Title: Plasma protein changes in TCRα-deficient mice after systemic Candida albicans infection

Mice lacking the T-cell receptor alpha chain, and therefore αβ T cells, were infected systemically with Candida albicans and compared with uninfected knockout controls, using heparinised plasma. The study asks how T cells contribute to neutrophil loss and to the circulating profile during sepsis.

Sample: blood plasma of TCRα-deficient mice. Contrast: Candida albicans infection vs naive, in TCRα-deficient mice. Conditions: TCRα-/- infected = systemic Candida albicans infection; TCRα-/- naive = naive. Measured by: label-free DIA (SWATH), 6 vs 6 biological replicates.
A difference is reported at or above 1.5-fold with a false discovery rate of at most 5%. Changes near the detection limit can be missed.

Of 272 proteins compared, 42 were higher and 22 lower in “TCRα-/- infected” than in “TCRα-/- naive”.

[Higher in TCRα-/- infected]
gene name	accession	name	fold
Hp	Q61646	Haptoglobin	62×
Saa2	P05367	Serum amyloid A-2 protein	61×
Saa1	P05366	Serum amyloid A-1 protein	35×
Apcs	P12246	Serum amyloid P-component	29×
Orm2	P07361	Alpha-1-acid glycoprotein 2	25×
Serpina3n	Q91WP6	Serine protease inhibitor A3N	7.8×
Itih4	A6X935	Inter alpha-trypsin inhibitor, heavy chain 4	5.6×
Serpina10	Q8R121	Protein Z-dependent protease inhibitor	5.2×
Orm1	Q60590	Alpha-1-acid glycoprotein 1	5.1×
Lrg1	Q91XL1	LRRCT domain-containing protein	4.5×
Fgb	Q8K0E8	Fibrinogen beta chain	4.1×
Itih3	Q61704	Inter-alpha-trypsin inhibitor heavy chain H3	3.8×
Pkm	P52480	Pyruvate kinase PKM	3.5×
Cpb2	Q9JHH6	Carboxypeptidase B2	3.2×
Lbp	Q61805	Lipopolysaccharide-binding protein	3×
Hpx	Q91X72	Hemopexin	3×
Fgg	Q8VCM7	Fibrinogen gamma chain	2.6×
Fga	E9PV24	Fibrinogen alpha chain	2.5×
Saa4	P31532	Serum amyloid A-4 protein	2.4×
Ambp	Q07456	Protein AMBP	2.4×
Cfh	P06909	Complement factor H	2.4×
Apob	E9Q414	Apolipoprotein B-100	2.3×
F7	P70375	Coagulation factor VII	2.3×
Apoc1	P34928	Apolipoprotein C-I	2.3×
Apon	G3X9D6	Apolipoprotein N	2.2×
F9	P16294	Coagulation factor IX	2.1×
Apoe	P08226	Apolipoprotein E	2×
Cp	Q61147	Ceruloplasmin	2×
Rnase4	Q9JJH1	Ribonuclease 4	1.9×
C3	P01027	Complement C3	1.8×
C4b	P01029	Complement C4-B	1.8×
Kng2	Q6S9I3	HMW kininogen-II	1.7×
Qsox1	Q8BND5	Sulfhydryl oxidase 1	1.7×
Vtn	P29788	Vitronectin	1.7×
C2	P21180	Complement C2	1.6×
Mbl1	P39039	Mannose-binding protein A	1.6×
C1qb	P14106	Complement C1q subcomponent subunit B	1.6×
C4bpa	P08607	C4b-binding protein	1.6×
C1qa	P98086	Complement C1q subcomponent subunit A	1.6×
Proc	P33587	Vitamin K-dependent protein C	1.5×

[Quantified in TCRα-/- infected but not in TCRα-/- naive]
gene	accession	protein name	replicates detected
Prg4	Q9JM99	Proteoglycan 4	6/6
Fgl1	Q71KU9	Fibrinogen-like protein 1	6/6

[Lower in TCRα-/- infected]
gene	accession	name	fold
Rbp4	Q00724	Retinol-binding protein 4	4×
Mbl2	P41317	Mannose-binding protein C	3.7×
Serpina6	Q06770	Corticosteroid-binding globulin	2.8×
Ttr	P07309	Transthyretin	2.5×
Lifr	P42703	Leukemia inhibitory factor receptor	2.4×
Mgam	A0A571BF69	Maltase-glucoamylase	2.2×
Spp2	Q8K1I3	Secreted phosphoprotein 24	2.1×
Afm	O89020	Afamin	1.8×
Lum	P51885	Lumican	1.7×
Mup17/Mup2	B5X0G2	Major urinary protein 17	1.7×
Cfd	P03953	Complement factor D	1.7×
Adipoq	Q60994	Adiponectin	1.7×
Ces1c	P23953	Carboxylesterase 1C	1.6×
Crp	P14847	C-reactive protein	1.6×
Pi16	Q9ET66	Peptidase inhibitor 16	1.6×
Pglyrp2	Q8VCS0	N-acetylmuramoyl-L-alanine amidase	1.6×
Mup2	P11589	Major urinary protein 2	1.5×
Sod3	O09164	Extracellular superoxide dismutase [Cu-Zn]	1.5×
Csf1r	P09581	Macrophage colony-stimulating factor 1 receptor	1.5×
B2m	P01887	Beta-2-microglobulin	1.5×
H2-Q10	P01898	H-2 class I histocompatibility antigen, Q10 alpha chain	1.5×
F13a1	Q8BH61	Coagulation factor XIII A chain	1.5×

Infection raises haptoglobin, serum amyloid A-1 and A-2, serum amyloid P and alpha-1-acid glycoproteins, together with fibrinogens and lipopolysaccharide-binding protein, a typical hepatic acute-phase response. Negative acute-phase proteins fall, including retinol-binding protein 4, transthyretin, corticosteroid-binding globulin and mannose-binding protein C.